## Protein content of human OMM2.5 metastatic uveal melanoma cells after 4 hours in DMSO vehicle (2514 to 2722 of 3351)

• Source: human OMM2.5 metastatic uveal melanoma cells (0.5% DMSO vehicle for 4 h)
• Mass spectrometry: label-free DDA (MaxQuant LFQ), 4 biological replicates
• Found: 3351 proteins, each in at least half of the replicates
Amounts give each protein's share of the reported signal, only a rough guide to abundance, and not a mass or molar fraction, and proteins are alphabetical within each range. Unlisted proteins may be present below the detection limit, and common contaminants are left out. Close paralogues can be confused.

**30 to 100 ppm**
• AAGAB – Alpha- and gamma-adaptin-binding protein p34
• AAK1 – Uncharacterized protein FLJ45252
• AAMP – Angio-associated migratory cell protein
• ACBD3 – Golgi resident protein GCP60
• ADAM10 – Disintegrin and metalloproteinase domain-containing protein 10
• ADK – Adenosine kinase
• AKT1 – RAC-alpha serine/threonine-protein kinase
• ALDH16A1 – Aldehyde dehydrogenase family 16 member A1
• ANKFY1 – Rabankyrin-5
• AP1S2 – AP-1 complex subunit sigma-2
• AP2A2 – AP-2 complex subunit alpha-2
• ARFGAP2 – ADP-ribosylation factor GTPase-activating protein 2
• ARFGEF1 – Brefeldin A-inhibited guanine nucleotide-exchange protein 1
• ARID1A – AT-rich interactive domain-containing protein 1A
• ARRB1 – Beta-arrestin-1
• ASCC2 – Activating signal cointegrator 1 complex subunit 2
• ATAD1 – Outer mitochondrial transmembrane helix translocase
• ATE1 – Arginyl-tRNA--protein transferase 1
• ATRX – Transcriptional regulator ATRX
• BABAM2 – BRISC and BRCA1-A complex member 2
• BACC1 – BPTF-associated chromatin complex component 1
• BAG5 – BAG family molecular chaperone regulator 5
• BCKDHA – 2-oxoisovalerate dehydrogenase subunit alpha, mitochondrial
• BRCC3 – Lys-63-specific deubiquitinase BRCC36
• BTAF1 – TATA-binding protein-associated factor 172
• C11orf54 – Ester hydrolase C11orf54
• CACNA2D1 – Voltage-dependent calcium channel subunit alpha-2/delta-1
• CCDC6 – Coiled-coil domain-containing protein 6
• CD99 – CD99 antigen
• CDC27 – Cell division cycle protein 27 homolog
• CDK11B/CDK11A – Cyclin-dependent kinase 11B
• CHID1 – Chitinase domain-containing protein 1
• CIAO1 – Probable cytosolic iron-sulfur protein assembly protein CIAO1
• CITED1 – Cbp/p300-interacting transactivator 1
• CLASP1 – CLIP-associating protein 1
• CLPTM1L – Lipid scramblase CLPTM1L
• CMBL – Carboxymethylenebutenolidase homolog
• COASY – Bifunctional coenzyme A synthase
• COQ3 – Ubiquinone biosynthesis O-methyltransferase, mitochondrial
• CSTF1 – Cleavage stimulation factor subunit 1
• CTCF – Transcriptional repressor CTCF
• CUL5 – Cullin-5
• CYP19A1 – Aromatase
• DCAF1 – DDB1- and CUL4-associated factor 1
• DCP1A – mRNA-decapping enzyme 1A
• DLG1 – Disks large homolog 1
• DNAJC11 – DnaJ homolog subfamily C member 11
• DNAJC2 – DnaJ homolog subfamily C member 2
• DTNBP1 – Dysbindin
• ENAH – Protein enabled homolog
• ENTPD1 – Ectonucleoside triphosphate diphosphohydrolase 1
• ETNK1 – Ethanolamine kinase 1
• FAM114A1 – Protein NOXP20
• FAM114A2 – Protein FAM114A2
• FBXO7 – F-box only protein 7
• FERMT2 – Fermitin family homolog 2
• FKBP15 – FK506-binding protein 15
• FRG1 – Protein FRG1
• FTO – Alpha-ketoglutarate-dependent dioxygenase FTO
• GCDH – Glutaryl-CoA dehydrogenase, mitochondrial
• GK/GK3 – Glycerol kinase
• GLB1L – Beta-galactosidase-1-like protein
• GMNN – Geminin
• GOLGA2 – Golgin subfamily A member 2
• GON7 – EKC/KEOPS complex subunit GON7
• GPCPD1 – Glycerophosphocholine phosphodiesterase GPCPD1
• GTF2E2 – Transcription initiation factor IIE subunit beta
• HEATR1 – HEAT repeat-containing protein 1
• HMGN5 – High mobility group nucleosome-binding domain-containing protein 5
• HSDL2 – Hydroxysteroid dehydrogenase-like protein 2
• HSPBP1 – Hsp70-binding protein 1
• IWS1 – Protein IWS1 homolog
• KDM1A – Lysine-specific histone demethylase 1A
• KDM3B – Lysine-specific demethylase 3B
• LARP4B – La-related protein 4B
• LAS1L – Ribosomal biogenesis protein LAS1L
• LPCAT1 – Lysophosphatidylcholine acyltransferase 1
• LPIN1 – Phosphatidate phosphatase LPIN1
• LRRC40 – Leucine-rich repeat-containing protein 40
• LRRC57 – Leucine-rich repeat-containing protein 57
• MED15 – Mediator of RNA polymerase II transcription subunit 15
• MEMO1 – Protein MEMO1
• MGME1 – Mitochondrial genome maintenance exonuclease 1
• MMS19 – MMS19 nucleotide excision repair protein homolog
• MON2 – Protein MON2 homolog
• MRI1 – Methylthioribose-1-phosphate isomerase
• MRPL10 – Large ribosomal subunit protein uL10m
• MRPL16 – Large ribosomal subunit protein uL16m
• MRPL28 – Large ribosomal subunit protein bL28m
• MTIF2 – Translation initiation factor IF-2, mitochondrial
• MVP – Major vault protein
• MYO1D – Unconventional myosin-Id
• NAB2 – NGFI-A-binding protein 2
• NAPG – Gamma-soluble NSF attachment protein
• NDUFA7 – NADH dehydrogenase [ubiquinone] 1 alpha subcomplex subunit 7
• NDUFS2 – NADH dehydrogenase [ubiquinone] iron-sulfur protein 2, mitochondrial
• NDUFS8 – NADH dehydrogenase [ubiquinone] iron-sulfur protein 8, mitochondrial
• NELFCD – Negative elongation factor C/D
• NIF3L1 – NIF3-like protein 1
• NIPSNAP3A – Protein NipSnap homolog 3A
• NLE1 – Notchless protein homolog 1
• NOC4L – Nucleolar complex protein 4 homolog
• NOL10 – Nucleolar protein 10
• NPC1 – NPC intracellular cholesterol transporter 1
• NUBP1 – Cytosolic Fe-S cluster assembly factor NUBP1
• NUDT1 – Oxidized purine nucleoside triphosphate hydrolase
• NUP88 – Nuclear pore complex protein Nup88
• OCRL – Inositol polyphosphate 5-phosphatase OCRL
• OSBPL9 – Oxysterol-binding protein-related protein 9
• OXSM – 3-oxoacyl-[acyl-carrier-protein] synthase, mitochondrial
• P4HA2 – Prolyl 4-hydroxylase subunit alpha-2
• PACS1 – Phosphofurin acidic cluster sorting protein 1
• PALS2 – Protein PALS2
• PAPOLA – Poly(A) polymerase alpha
• PDPK1/PDPK2P – 3-phosphoinositide-dependent protein kinase 1
• PIGS – GPI-anchor transamidase component PIGS
• PKN2 – Serine/threonine-protein kinase N2
• PLOD1 – Procollagen-lysine,2-oxoglutarate 5-dioxygenase 1
• PLRG1 – Pleiotropic regulator 1
• PML – Protein PML
• POGZ – Pogo transposable element with ZNF domain
• POLR1A – DNA-directed RNA polymerase I subunit RPA1
• POLR2D – DNA-directed RNA polymerase II subunit RPB4
• PPAT – Amidophosphoribosyltransferase
• PPCS – Phosphopantothenate--cysteine ligase
• PPIP5K2 – Inositol hexakisphosphate and diphosphoinositol-pentakisphosphate kinase 2
• PPM1A – Protein phosphatase 1A
• PPP1R7 – Protein phosphatase 1 regulatory subunit 7
• PPP1R9B – Neurabin-2
• PPP3R1 – Calcineurin subunit B type 1
• PPP6R1 – Serine/threonine-protein phosphatase 6 regulatory subunit 1
• PRIM1 – DNA primase small subunit
• PRPSAP2 – Phosphoribosyl pyrophosphate synthase-associated protein 2
• PTPN12 – Tyrosine-protein phosphatase non-receptor type 12
• PURA – Transcriptional activator protein Pur-alpha
• PWP2 – Periodic tryptophan protein 2 homolog
• PYCR2 – Pyrroline-5-carboxylate reductase 2
• RAB3GAP1 – Rab3 GTPase-activating protein catalytic subunit
• RAVER1 – Ribonucleoprotein PTB-binding 1
• RBM15 – RNA-binding protein 15
• RBM22 – Pre-mRNA-splicing factor RBM22
• RBM26 – RNA-binding protein 26
• RBMS1 – RNA-binding motif, single-stranded-interacting protein 1
• RDH11 – Retinol dehydrogenase 11
• RETSAT – All-trans-retinol 13,14-reductase
• RFC1 – Replication factor C subunit 1
• RGS10 – Regulator of G-protein signaling 10
• RIOX2 – Ribosomal oxygenase 2
• RIPK1 – Receptor-interacting serine/threonine-protein kinase 1
• RNASEH2C – Ribonuclease H2 subunit C
• ROCK1 – Rho-associated protein kinase 1
• RPL37A – Large ribosomal subunit protein eL43
• SAAL1 – Protein SAAL1
• SCFD1 – Sec1 family domain-containing protein 1
• SCO2 – Protein SCO2 homolog, mitochondrial
• SELENOO – Protein adenylyltransferase SelO, mitochondrial
• SEPTIN3 – Neuronal-specific septin-3
• SF3B5 – Splicing factor 3B subunit 5
• SLC25A22 – Mitochondrial glutamate carrier 1
• SLFN5 – Schlafen family member 5
• SNX17 – Sorting nexin-17
• SNX4 – Sorting nexin-4
• SNX8 – Sorting nexin-8
• SPRY4 – Protein sprouty homolog 4
• SRPK1 – SRSF protein kinase 1
• SRPRA – Signal recognition particle receptor subunit alpha
• ST3GAL4 – CMP-N-acetylneuraminate-beta-galactosamide-alpha-2,3-sialyltransferase 4
• SUZ12 – Polycomb protein SUZ12
• SYNE2 – Nesprin-2
• TACC3 – Transforming acidic coiled-coil-containing protein 3
• TASOR – Protein TASOR
• TBC1D7 – TBC1 domain family member 7
• TBCC – Tubulin-specific chaperone C
• TDRKH – Tudor and KH domain-containing protein
• THOC2 – THO complex subunit 2
• THOC5 – THO complex subunit 5
• TMED8 – Protein TMED8
• TMF1 – TATA element modulatory factor
• TNPO3 – Transportin-3
• TOE1 – Target of EGR1 protein 1
• TRABD – TraB domain-containing protein
• TRIOBP – TRIO and F-actin-binding protein
• TRIR – Telomerase RNA component interacting RNase
• TRMT2A – tRNA (uracil-5-)-methyltransferase homolog A
• TRMT61A – tRNA (adenine(58)-N(1))-methyltransferase catalytic subunit TRMT61A
• TTC9C – Tetratricopeptide repeat protein 9C
• UBQLN4 – Ubiquilin-4
• UHRF1 – E3 ubiquitin-protein ligase UHRF1
• USP48 – Ubiquitin carboxyl-terminal hydrolase 48
• USP8 – Ubiquitin carboxyl-terminal hydrolase 8
• UTP4 – U3 small nucleolar RNA-associated protein 4 homolog
• VMA22 – Vacuolar ATPase assembly protein VMA22
• VPS18 – Vacuolar protein sorting-associated protein 18 homolog
• VPS33A – Vacuolar protein sorting-associated protein 33A
• VPS37B – Vacuolar protein sorting-associated protein 37B
• WDR11 – WD repeat-containing protein 11
• WDR18 – WD repeat-containing protein 18
• WDR44 – WD repeat-containing protein 44
• WDR74 – WD repeat-containing protein 74
• WDR82 – WD repeat-containing protein 82
• WDR91 – WD repeat-containing protein 91
• XRN1 – 5'-3' exoribonuclease 1
• YARS2 – Tyrosine--tRNA ligase, mitochondrial
• ZC3HC1 – Zinc finger C3HC-type protein 1
• ZEB2 – Zinc finger E-box-binding homeobox 2
• ZGPAT – Zinc finger CCCH-type with G patch domain-containing protein
• ZMYM3 – Zinc finger MYM-type protein 3
• ZPR1 – Zinc finger protein ZPR1
• ZW10 – Centromere/kinetochore protein zw10 homolog